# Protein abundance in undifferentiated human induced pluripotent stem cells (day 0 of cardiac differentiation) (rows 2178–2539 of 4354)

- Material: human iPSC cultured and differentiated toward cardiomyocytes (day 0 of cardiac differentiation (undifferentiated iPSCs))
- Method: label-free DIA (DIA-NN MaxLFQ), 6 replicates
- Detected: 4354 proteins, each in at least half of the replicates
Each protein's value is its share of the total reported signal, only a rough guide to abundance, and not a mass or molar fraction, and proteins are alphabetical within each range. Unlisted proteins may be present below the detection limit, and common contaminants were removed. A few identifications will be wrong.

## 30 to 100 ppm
- ABHD10 – Palmitoyl-protein thioesterase ABHD10, mitochondrial
- ACAA1 – 3-ketoacyl-CoA thiolase, peroxisomal
- ACBD3 – Golgi resident protein GCP60
- ADAM10 – Disintegrin and metalloproteinase domain-containing protein 10
- ADPRS – ADP-ribosylhydrolase ARH3
- AFG2A – ATPase family gene 2 protein homolog A
- AFG2B – ATPase family gene 2 protein homolog B
- AGL – Glycogen debranching enzyme
- AGPAT1 – 1-acyl-sn-glycerol-3-phosphate acyltransferase alpha
- AIDA – Axin interactor, dorsalization-associated protein
- AK3 – GTP:AMP phosphotransferase AK3, mitochondrial
- AKAP8L – A-kinase anchor protein 8-like
- AMPD2 – AMP deaminase 2
- ANAPC7 – Anaphase-promoting complex subunit 7
- ANKRD17 – Ankyrin repeat domain-containing protein 17
- AP2A2 – AP-2 complex subunit alpha-2
- AQR – RNA helicase aquarius
- ARAP1 – Arf-GAP with Rho-GAP domain, ANK repeat and PH domain-containing protein 1
- ARFGAP1 – ADP-ribosylation factor GTPase-activating protein 1
- ARFGAP2 – ADP-ribosylation factor GTPase-activating protein 2
- ARFGEF1 – Brefeldin A-inhibited guanine nucleotide-exchange protein 1
- ARGLU1 – Arginine and glutamate-rich protein 1
- ARL6IP5 – PRA1 family protein 3
- ARL8B – ADP-ribosylation factor-like protein 8B
- ARMC6 – Armadillo repeat-containing protein 6
- ARMCX2 – Armadillo repeat-containing X-linked protein 2
- ASAH1 – Acid ceramidase
- ASPH – Aspartyl/asparaginyl beta-hydroxylase
- ATG3 – Ubiquitin-like-conjugating enzyme ATG3
- ATP11C – Phospholipid-transporting ATPase IG
- ATP6V0A1 – V-type proton ATPase 116 kDa subunit a 1
- ATP6V1D – V-type proton ATPase subunit D
- AURKB – Aurora kinase B
- BCAS2 – Pre-mRNA-splicing factor SPF27
- BCKDHA – 2-oxoisovalerate dehydrogenase subunit alpha, mitochondrial
- BCKDK – Branched-chain alpha-ketoacid dehydrogenase kinase
- BID – BH3-interacting domain death agonist
- BIRC6 – Dual E2 ubiquitin-conjugating enzyme/E3 ubiquitin-protein ligase BIRC6
- BRCC3 – Lys-63-specific deubiquitinase BRCC36
- BRD3 – Bromodomain-containing protein 3
- CAPN5 – Calpain-5
- CC2D1A – Coiled-coil and C2 domain-containing protein 1A
- CCDC12 – Coiled-coil domain-containing protein 12
- CCDC134 – Coiled-coil domain-containing protein 134
- CCDC43 – Coiled-coil domain-containing protein 43
- CD2BP2 – CD2 antigen cytoplasmic tail-binding protein 2
- CDC23 – Cell division cycle protein 23 homolog
- CDC34 – Ubiquitin-conjugating enzyme E2 R1
- CDIPT – CDP-diacylglycerol--inositol 3-phosphatidyltransferase
- CDK7 – Cyclin-dependent kinase 7
- CDKN2AIPNL – CDKN2AIP N-terminal-like protein
- CERS2 – Ceramide synthase 2
- CERT1 – Ceramide transfer protein
- CFAP20 – Cilia- and flagella-associated protein 20
- CHID1 – Chitinase domain-containing protein 1
- CHMP2B – Charged multivesicular body protein 2b
- CHTF18 – Chromosome transmission fidelity protein 18 homolog
- CLASP1 – CLIP-associating protein 1
- CLPP – ATP-dependent Clp protease proteolytic subunit, mitochondrial
- CMAS – N-acylneuraminate cytidylyltransferase
- CNOT10 – CCR4-NOT transcription complex subunit 10
- CNOT2 – CCR4-NOT transcription complex subunit 2
- CNOT7 – CCR4-NOT transcription complex subunit 7
- COA7 – Cytochrome c oxidase assembly factor 7
- COIL – Coilin
- COLGALT1 – Procollagen galactosyltransferase 1
- COQ5 – 2-methoxy-6-polyprenyl-1,4-benzoquinol methylase, mitochondrial
- CSNK1D/CSNK1E – Casein kinase I isoform delta
- CTR9 – RNA polymerase-associated protein CTR9 homolog
- CUL4B – Cullin-4B
- CWC22 – Pre-mRNA-splicing factor CWC22 homolog
- DAG1 – Dystroglycan 1
- DBT – Lipoamide acyltransferase component of branched-chain alpha-keto acid dehydrogenase complex, mitochondrial
- DCAF7 – DDB1- and CUL4-associated factor 7
- DCTD – Deoxycytidylate deaminase
- DCTN3 – Dynactin subunit 3
- DDX20 – Probable ATP-dependent RNA helicase DDX20
- DDX24 – ATP-dependent RNA helicase DDX24
- DDX54 – ATP-dependent RNA helicase DDX54
- DHFR – Dihydrofolate reductase
- DHRS7 – Dehydrogenase/reductase SDR family member 7
- DNAJC10 – DnaJ homolog subfamily C member 10
- DNTTIP2 – Deoxynucleotidyltransferase terminal-interacting protein 2
- DOHH – Deoxyhypusine hydroxylase
- DPH5 – Diphthine methyl ester synthase
- ECI2 – Enoyl-CoA delta isomerase 2
- EDC3 – Enhancer of mRNA-decapping protein 3
- EFHD2 – EF-hand domain-containing protein D2
- EHD1 – EH domain-containing protein 1
- EHMT1 – Histone-lysine N-methyltransferase EHMT1
- EIF2AK4 – eIF-2-alpha kinase GCN2
- EIF2B1 – Translation initiation factor eIF2B subunit alpha
- EIF2B2 – Translation initiation factor eIF2B subunit beta
- ELP1 – Elongator complex protein 1
- EMC7 – Endoplasmic reticulum membrane protein complex subunit 7
- EPN1 – Epsin-1
- ERMP1 – Endoplasmic reticulum metallopeptidase 1
- ESF1 – ESF1 homolog
- EXOSC8 – Exosome complex component RRP43
- FABP3 – Fatty acid-binding protein, heart
- FADS1 – Acyl-CoA (8-3)-desaturase
- FAF1 – FAS-associated factor 1
- FAHD2A – Oxaloacetate tautomerase FAHD2A, mitochondrial
- FAM162A – Protein FAM162A
- FANCI – Fanconi anemia group I protein
- FAR1 – Fatty acyl-CoA reductase 1
- FLAD1 – FAD synthase
- GABPA – GA-binding protein alpha chain
- GALK1 – Galactokinase
- GALM – Galactose mutarotase
- GAPVD1 – GTPase-activating protein and VPS9 domain-containing protein 1
- GCLC – Glutamate--cysteine ligase catalytic subunit
- GEMIN4 – Gem-associated protein 4
- GEMIN8 – Gem-associated protein 8
- GHITM – Growth hormone-inducible transmembrane protein
- GIT1 – ARF GTPase-activating protein GIT1
- GLA – Alpha-galactosidase A
- GLS – Glutaminase kidney isoform, mitochondrial
- GMDS – GDP-mannose 4,6 dehydratase
- GNG4 – Guanine nucleotide-binding protein G(I)/G(S)/G(O) subunit gamma-4
- GNS – N-acetylglucosamine-6-sulfatase
- GRIPAP1 – GRIP1-associated protein 1
- GSK3A – Glycogen synthase kinase-3 alpha
- GSS – Glutathione synthetase
- GSTZ1 – Maleylacetoacetate isomerase
- GTF2E1 – General transcription factor IIE subunit 1
- GTF3C3 – General transcription factor 3C polypeptide 3
- GTF3C5 – General transcription factor 3C polypeptide 5
- GULP1 – PTB domain-containing engulfment adapter protein 1
- GYS1 – Glycogen [starch] synthase, muscle
- HCCS – Holocytochrome c-type synthase
- HDHD5 – Haloacid dehalogenase-like hydrolase domain-containing 5
- HEBP2 – Heme-binding protein 2
- HGS – Hepatocyte growth factor-regulated tyrosine kinase substrate
- HMBS – Porphobilinogen deaminase
- HMOX1 – Heme oxygenase 1
- HSD17B7 – 3-keto-steroid reductase/17-beta-hydroxysteroid dehydrogenase 7
- HSDL1 – Inactive hydroxysteroid dehydrogenase-like protein 1
- HSPA13 – Heat shock 70 kDa protein 13
- IDH3A – Isocitrate dehydrogenase [NAD] subunit alpha, mitochondrial
- IGBP1 – Immunoglobulin-binding protein 1
- IGFBP2 – Insulin-like growth factor-binding protein 2
- IMP4 – U3 small nucleolar ribonucleoprotein protein IMP4
- IMPA1 – Inositol monophosphatase 1
- INCENP – Inner centromere protein
- ITGB5 – Integrin beta-5
- ITPA – Inosine triphosphate pyrophosphatase
- IVNS1ABP – Influenza virus NS1A-binding protein
- JAGN1 – Protein jagunal homolog 1
- KIAA1143 – Uncharacterized protein KIAA1143
- KIF1B/KIF1A – Kinesin-like protein KIF1B
- KIF1C/KIF1B/KIF1A – Kinesin-like protein KIF1C
- KNTC1 – Kinetochore-associated protein 1
- L1RE1 – LINE-1 retrotransposable element ORF1 protein
- LACTB2 – Endoribonuclease LACTB2
- LARP4 – La-related protein 4
- LIMA1 – LIM domain and actin-binding protein 1
- LLPH – Protein LLP homolog
- LRP1 – Prolow-density lipoprotein receptor-related protein 1
- LSG1 – Large subunit GTPase 1 homolog
- LUZP1 – Leucine zipper protein 1
- LYPLA2 – Acyl-protein thioesterase 2
- MAGT1 – Dolichyl-diphosphooligosaccharide--protein glycosyltransferase subunit MAGT1
- MAIP1 – m-AAA protease-interacting protein 1, mitochondrial
- MAK16 – Protein MAK16 homolog
- MAPK3 – Mitogen-activated protein kinase 3
- MCRIP1 – Mapk-regulated corepressor-interacting protein 1
- MEAK7 – MTOR-associated protein MEAK7
- METTL13 – eEF1A lysine and N-terminal methyltransferase
- METTL16 – RNA N(6)-adenosine-methyltransferase METTL16
- MFAP1 – Microfibrillar-associated protein 1
- MID1IP1 – Mid1-interacting protein 1
- MINPP1 – Multiple inositol polyphosphate phosphatase 1
- MIPEP – Mitochondrial intermediate peptidase
- MORC2 – ATPase MORC2
- MRGBP – MRG/MORF4L-binding protein
- MRPL1 – Large ribosomal subunit protein uL1m
- MRPL18 – Large ribosomal subunit protein uL18m
- MRPL28 – Large ribosomal subunit protein bL28m
- MRPL34 – Large ribosomal subunit protein bL34m
- MRPL43 – Large ribosomal subunit protein mL43
- MRPL46 – Large ribosomal subunit protein mL46
- MRPS18B – Small ribosomal subunit protein mS40
- MRPS2 – Small ribosomal subunit protein uS2m
- MSI2 – RNA-binding protein Musashi homolog 2
- MTA1 – Metastasis-associated protein MTA1
- MTA2 – Metastasis-associated protein MTA2
- MTCH2 – Mitochondrial carrier homolog 2
- MTDH – Protein LYRIC
- MTFP1 – Mitochondrial fission process protein 1
- MYADM – Myeloid-associated differentiation marker
- NAGK – N-acetyl-D-glucosamine kinase
- NCOA5 – Nuclear receptor coactivator 5
- NDUFA2 – NADH dehydrogenase [ubiquinone] 1 alpha subcomplex subunit 2
- NDUFAF3 – NADH dehydrogenase [ubiquinone] 1 alpha subcomplex assembly factor 3
- NELFCD – Negative elongation factor C/D
- NFYC – Nuclear transcription factor Y subunit gamma
- NIT2 – Omega-amidase NIT2
- NME3 – Nucleoside diphosphate kinase 3
- NOL10 – Nucleolar protein 10
- NOL7 – U3 small nucleolar RNA-associated protein NOL7
- NOP53 – Ribosome biogenesis protein NOP53
- NOSIP – Nitric oxide synthase-interacting protein
- NOVA2 – RNA-binding protein Nova-2
- NPC1 – NPC intracellular cholesterol transporter 1
- NPLOC4 – Nuclear protein localization protein 4 homolog
- NQO1 – NAD(P)H dehydrogenase [quinone] 1
- NQO2 – Ribosyldihydronicotinamide dehydrogenase [quinone]
- NT5C2 – Cytosolic purine 5'-nucleotidase
- NUDT10/NUDT11 – Diphosphoinositol polyphosphate phosphohydrolase 3-alpha
- NUDT3 – Diphosphoinositol polyphosphate phosphohydrolase 1
- NUF2 – Kinetochore protein Nuf2
- NUMB – Protein numb homolog
- NUP188 – Nucleoporin NUP188
- NUP214 – Nuclear pore complex protein Nup214
- NUP58 – Nucleoporin p58/p45
- NUSAP1 – Nucleolar and spindle-associated protein 1
- OLFM2 – Noelin-2
- OLFML3 – Olfactomedin-like protein 3
- ORC3 – Origin recognition complex subunit 3
- ORC4 – Origin recognition complex subunit 4
- ORC5 – Origin recognition complex subunit 5
- OSGEP – tRNA N6-adenosine threonylcarbamoyltransferase
- OTUD6B – Deubiquitinase OTUD6B
- P3H1 – Prolyl 3-hydroxylase 1
- P4HA1 – Prolyl 4-hydroxylase subunit alpha-1
- PAF1 – RNA polymerase II-associated factor 1 homolog
- PAPOLA – Poly(A) polymerase alpha
- PATL1 – Protein PAT1 homolog 1
- PBRM1 – Protein polybromo-1
- PBX1 – Pre-B-cell leukemia transcription factor 1
- PCCB – Propionyl-CoA carboxylase beta chain, mitochondrial
- PDE6D – Retinal rod rhodopsin-sensitive cGMP 3',5'-cyclic phosphodiesterase subunit delta
- PDK3 – [Pyruvate dehydrogenase (acetyl-transferring)] kinase isozyme 3, mitochondrial
- PDS5B – Sister chromatid cohesion protein PDS5 homolog B
- PELO – Protein pelota homolog
- PGM2 – Phosphopentomutase
- PHAX – Phosphorylated adapter RNA export protein
- PHF3 – PHD finger protein 3
- PIGS – GPI-anchor transamidase component PIGS
- PIK3C2A – Phosphatidylinositol 4-phosphate 3-kinase C2 domain-containing subunit alpha
- PIK3C3 – Phosphatidylinositol 3-kinase catalytic subunit type 3
- PNKP – Bifunctional polynucleotide phosphatase/kinase
- POLA1 – DNA polymerase alpha catalytic subunit
- POLD3 – DNA polymerase delta subunit 3
- POLR1D – DNA-directed RNA polymerases I and III subunit RPAC2
- POLR2G – DNA-directed RNA polymerase II subunit RPB7
- PPP2R5E – Serine/threonine-protein phosphatase 2A 56 kDa regulatory subunit epsilon isoform
- PPP3R1 – Calcineurin subunit B type 1
- PPP4R3A – Serine/threonine-protein phosphatase 4 regulatory subunit 3A
- PPWD1 – Peptidylprolyl isomerase domain and WD repeat-containing protein 1
- PQBP1 – Polyglutamine-binding protein 1
- PRKAR2A – cAMP-dependent protein kinase type II-alpha regulatory subunit
- PRKRA – Interferon-inducible double-stranded RNA-dependent protein kinase activator A
- PRMT3 – Protein arginine N-methyltransferase 3
- PROCR – Endothelial protein C receptor
- PRORP – Mitochondrial ribonuclease P catalytic subunit
- PRPF38A – Pre-mRNA-splicing factor 38A
- PRPF38B – Pre-mRNA-splicing factor 38B
- PRPSAP1 – Phosphoribosyl pyrophosphate synthase-associated protein 1
- PSMD5 – 26S proteasome non-ATPase regulatory subunit 5
- PSME4 – Proteasome activator complex subunit 4
- PSMG2 – Proteasome assembly chaperone 2
- PSMG3 – Proteasome assembly chaperone 3
- PTBP3 – Polypyrimidine tract-binding protein 3
- PTDSS1 – Phosphatidylserine synthase 1
- RAB21 – Ras-related protein Rab-21
- RAB5B – Ras-related protein Rab-5B
- RAMAC – RNA guanine-N7 methyltransferase activating subunit
- RBFOX2 – RNA binding protein fox-1 homolog 2
- RBM26 – RNA-binding protein 26
- RBM28 – RNA-binding protein 28
- RBM34 – RNA-binding protein 34
- RBM42 – RNA-binding protein 42
- RBMS1 – RNA-binding motif, single-stranded-interacting protein 1
- RETREG3 – Reticulophagy regulator 3
- RFC1 – Replication factor C subunit 1
- RHOA – Transforming protein RhoA
- RHOT2 – Mitochondrial Rho GTPase 2
- RMDN1 – Regulator of microtubule dynamics protein 1
- RNH1 – Ribonuclease inhibitor
- RPAP3 – RNA polymerase II-associated protein 3
- RPIA – Ribose-5-phosphate isomerase
- RRM2B – Ribonucleoside-diphosphate reductase subunit M2 B
- RRP15 – RRP15-like protein
- RRP9 – U3 small nucleolar RNA-interacting protein 2
- RSF1 – Remodeling and spacing factor 1
- RTF1 – RNA polymerase-associated protein RTF1 homolog
- SAFB2 – Scaffold attachment factor B2
- SCAMP3 – Secretory carrier-associated membrane protein 3
- SCCPDH – Saccharopine dehydrogenase-like oxidoreductase
- SCPEP1 – Retinoid-inducible serine carboxypeptidase
- SCRN2 – Secernin-2
- SEC24A – Protein transport protein Sec24A
- SENP3 – Sentrin-specific protease 3
- SERPINE2 – Glia-derived nexin
- SH3GLB2 – Endophilin-B2
- SHMT1 – Serine hydroxymethyltransferase, cytosolic
- SLC39A14 – Metal cation symporter ZIP14
- SLTM – SAFB-like transcription modulator
- SLX9 – Ribosome biogenesis protein SLX9 homolog
- SMAD4 – Mothers against decapentaplegic homolog 4
- SMCHD1 – Structural maintenance of chromosomes flexible hinge domain-containing protein 1
- SMPD4 – Sphingomyelin phosphodiesterase 4
- SNX1 – Sorting nexin-1
- SNX3 – Sorting nexin-3
- SNX9 – Sorting nexin-9
- SORT1 – Sortilin
- SPART – Spartin
- SPC24 – Kinetochore protein Spc24
- SPC25 – Kinetochore protein Spc25
- SQLE – Squalene monooxygenase
- SSU72 – RNA polymerase II subunit A C-terminal domain phosphatase SSU72
- STAG2 – Cohesin subunit SA-2
- STRN – Striatin
- STRN4 – Striatin-4
- STX6 – Syntaxin-6
- STXBP1 – Syntaxin-binding protein 1
- SUCLG1 – Succinate--CoA ligase [ADP/GDP-forming] subunit alpha, mitochondrial
- SUGP2 – SURP and G-patch domain-containing protein 2
- SURF1 – Surfeit locus protein 1
- SYMPK – Symplekin
- TCEAL5 – Transcription elongation factor A protein-like 5
- TDRP – Testis development-related protein
- TES – Testin
- TFB1M – Dimethyladenosine transferase 1, mitochondrial
- TFCP2 – Alpha-globin transcription factor CP2
- THOC5 – THO complex subunit 5
- THYN1 – Thymocyte nuclear protein 1
- TIPRL – TIP41-like protein
- TMED1 – Transmembrane emp24 domain-containing protein 1
- TMED4 – Transmembrane emp24 domain-containing protein 4
- TOMM7 – Mitochondrial import receptor subunit TOM7 homolog
- TOR1AIP1 – Torsin-1A-interacting protein 1
- TRAPPC3 – Trafficking protein particle complex subunit 3
- TRIM33 – E3 ubiquitin-protein ligase TRIM33
- TRIR – Telomerase RNA component interacting RNase
- TSG101 – Tumor susceptibility gene 101 protein
- TTK – Dual specificity protein kinase TTK
- TTYH3 – Protein tweety homolog 3
- TYMS – Thymidylate synthase
- UBE2R2 – Ubiquitin-conjugating enzyme E2 R2
- UBE2Z – Ubiquitin-conjugating enzyme E2 Z
- UBE3A – Ubiquitin-protein ligase E3A
- UBQLN4 – Ubiquilin-4
- UFC1 – Ubiquitin-fold modifier-conjugating enzyme 1
- UFL1 – E3 UFM1-protein ligase 1
- UQCC2 – Ubiquinol-cytochrome c reductase complex assembly factor 2
- UTRN – Utrophin
- VAMP8 – Vesicle-associated membrane protein 8
- VPS4A – Vacuolar protein sorting-associated protein 4A
- WASHC2A – WASH complex subunit 2A
- WDR33 – pre-mRNA 3' end processing protein WDR33
- WDR44 – WD repeat-containing protein 44
- XPO4 – Exportin-4
- YME1L1 – ATP-dependent zinc metalloprotease YME1L1
- YTHDF2 – YTH domain-containing family protein 2
- ZC3H11A – Zinc finger CCCH domain-containing protein 11A
- ZC3H14 – Zinc finger CCCH domain-containing protein 14
- ZMYM4 – Zinc finger MYM-type protein 4
- ZNF622 – Cytoplasmic 60S subunit biogenesis factor ZNF622
- ZSCAN10 – Zinc finger and SCAN domain-containing protein 10